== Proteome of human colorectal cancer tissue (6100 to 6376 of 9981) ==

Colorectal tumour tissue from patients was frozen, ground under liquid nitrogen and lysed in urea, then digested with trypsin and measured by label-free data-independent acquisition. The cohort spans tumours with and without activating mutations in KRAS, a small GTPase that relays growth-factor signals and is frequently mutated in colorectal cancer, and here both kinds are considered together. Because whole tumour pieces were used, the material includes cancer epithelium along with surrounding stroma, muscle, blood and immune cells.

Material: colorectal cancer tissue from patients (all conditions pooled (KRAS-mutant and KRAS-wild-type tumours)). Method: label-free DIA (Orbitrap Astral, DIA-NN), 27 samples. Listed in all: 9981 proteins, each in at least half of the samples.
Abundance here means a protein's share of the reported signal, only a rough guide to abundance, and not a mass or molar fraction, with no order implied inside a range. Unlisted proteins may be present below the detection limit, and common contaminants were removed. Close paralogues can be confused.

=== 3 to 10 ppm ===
ABHD17B
ABHD6
AGAP1
AMFR
ANKS1B
ANO1
ANO9
ARHGAP10
ARHGAP29
ARHGAP35
ARHGAP6
ARL2BP
ARL5A
ARMCX2
ASB9
ATL1
ATP9B
ATPAF2
ATXN7L3B
BCKDK
BPTF
BRF1
BTN2A1
C11orf98
C1QTNF5
C5AR1
CA5B
CADPS2
CCDC91
CCL15
CD300A
CDKAL1
CEP192
CEP43
CHD1L
CHD3
CHEK2
CHML
CHUK
CKS2
CMC4
CNOT11
CNOT8
CPM
CRACR2A
CXXC1
DAAM1
DCAF10
DDX10
DGCR8
DGKQ
DHX8
DMAC2
DNAJC17
DOCK5
DOCK6
DOHH
DOK1
DPH1
DPH5
DUSP22
ECHDC3
EDIL3
EEF2K
EIF5A2
ELF3
EMC10
EMSY
ENGASE
EPB41L4B
EPN2
FAAH2
FAM20B
FBXO7
FES
FGGY
FMN1
FRZB
GAB2
GABPB2
GAN
GEMIN4
GEMIN6
GIMAP7
GIMAP8
GINS2
GLE1
GORAB
GP1BA
GRN
GTPBP3
GXYLT1
HAUS8
HELB
HIC1
HMCES
HOOK2
HPGDS
IDNK
IFNGR1
IGKV1-16
IGKV1D-16
IGLV3-1
IL33
INTS4
INTS6
INTS7
ISCA1
JAK2
JUNB
JUND
KCNAB1
KDM5A
KHK
KIAA0930
KIF16B
KIF22
KIN
KNL1
KRT7
KTI12
LAMP3
LIG4
LILRB5
LIMS3/LIMS4
LOXL1
LPCAT1
MACC1
MAP4K5
MAP7D2
MED4
MEF2D
MORC3
MPHOSPH8
MST1
MTFR1L
MYL10
MYO15B
NAA16
NAALADL2
NBEAL1
NDC1
NDUFAF7
NEDD1
NF1
NF2
NFKBIA
NISCH
NMRK1
NOL4L
NOPCHAP1
NOS1AP
NSUN5
NTHL1
OGFOD3
OSTM1
OTUD4
OTUD7B
PARL
PARVB
PBK
PCP4
PCSK1
PDSS2
PEX1
PEX3
PHC2
PHF2
PHF3
PIGO
PIP4K2B
PLP1
PLPP1
POGLUT2
POGZ
POLA2
POLR1H
POLR3B
POP7
PPM1H
PPP2R3A
PPP4R3B
PRIM2
PSD4
PSTPIP2
PTBP2
PTK6
PTRH1
RAB30
RAP2C
RELL1
RICTOR
RIMOC1
RNASE4
RPUSD2
RTL8C
SDHAF2
SEC22A
SELENOO
SEMA4D
SENP8
SEPTIN3
SERPINA10
SGPP1
SGSM3
SGTB
SIGMAR1
SIPA1L3
SKAP1
SLC15A4
SLC20A2
SLC25A40
SLC25A42
SLC30A6
SLC38A1
SLU7
SLX9
SMAGP
SMARCAL1
SMARCD1
SMC5
SMCR8
SMDT1
SNRNP27
SOX9
SPAST
SPATS2
SPIN1
SPPL2B
SPRYD7
SQLE
SRA1
STARD7
STK16
STON1
SULF1
TAB3
TACC3
TBC1D24
TC2N
TDP1
TENM1
TEX2
TGFBRAP1
TIMM29
TMC4
TMEM177
TMEM222
TMEM245
TOE1
TPRG1L
TRABD
TRAF6
TRAPPC6A
TRIM24
TRMT5
TRMU
TSC2
TYK2
UBE2F
UBE2T
UBL7
UHRF2
UNC93B1
USP19
UTP6
VARS2
VMA21
VRK2
WDR41
YIPF1
ZAP70
ZDHHC3
ZFAND2B
ZFP36L2
ZMIZ1
ZNFX1